## Val-Ser

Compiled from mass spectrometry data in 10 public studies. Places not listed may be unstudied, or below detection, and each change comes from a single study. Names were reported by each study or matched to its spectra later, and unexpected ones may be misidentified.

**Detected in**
• cultured cells (Eggerthella lenta) [1 study]
• cultured cells (Fusobacterium nucleatum) [1 study]
• jejunum lumen (Homo sapiens) [1 study]
• intestinal lumen (Homo sapiens) [1 study]
• stool (Homo sapiens) [1 study]
• A549 cells (Homo sapiens) [1 study]
• A549 cells (Homo sapiens with Rickettsia parkeri) [1 study]
• hippocampus (Mus musculus) [1 study]
• hypothalamus (Mus musculus) [1 study]
• medulla (Mus musculus) [1 study]
• midbrain (Mus musculus) [1 study]
• olfactory bulb (Mus musculus) [1 study]
• pons (Mus musculus) [1 study]
• thalamus (Mus musculus) [1 study]
• basal ganglia (Mus musculus) [1 study]
• liver (Mus musculus) [1 study]
• cecal contents (Mus musculus) [1 study]
• cecal contents (Mus musculus with Eggerthella lenta) [1 study]
• large intestine contents (Mus musculus) [1 study]
• large intestine contents (Mus musculus with Eggerthella lenta) [1 study]
• small intestine contents (Mus musculus) [1 study]
• small intestine contents (Mus musculus with Eggerthella lenta) [1 study]
• feces (Mus musculus) [1 study]
• cultured cells (Veillonella parvula) [1 study]
• feces (microbial community with Homo sapiens) [1 study]

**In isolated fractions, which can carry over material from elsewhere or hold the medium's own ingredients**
• cultured cells, culture medium (Veillonella parvula) [1 study]

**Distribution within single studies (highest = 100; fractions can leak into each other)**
• Mus musculus: pons 100, medulla 95, midbrain 72, hypothalamus 64, down to olfactory bulb 23

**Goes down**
• 48 h vs 6 h of growth in BHI-R medium — anaerobic liquid cultures of Eggerthella lenta (cells and medium) — 2.2× (n=3)
• 48 h vs 6 h of growth in CHG-R medium — anaerobic liquid cultures of Eggerthella lenta (cells and medium) — 3.1× (n=3)
• 48 h vs 6 h of growth in Gifu-R medium — anaerobic liquid cultures of Eggerthella lenta (cells and medium) — 1.6× (n=3)
• 48 h vs 6 h of growth in Mega-R medium — anaerobic liquid cultures of Eggerthella lenta (cells and medium) — 2× (n=3)

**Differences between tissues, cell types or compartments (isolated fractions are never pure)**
• cerebellum vs cerebral cortex, both 16 weeks old — Mus musculus — 1.8× lower (n=16)
• olfactory bulb vs cerebral cortex — brain regions of 92-week-old wild-type C57BL/6N mice — 1.8× lower (n=15)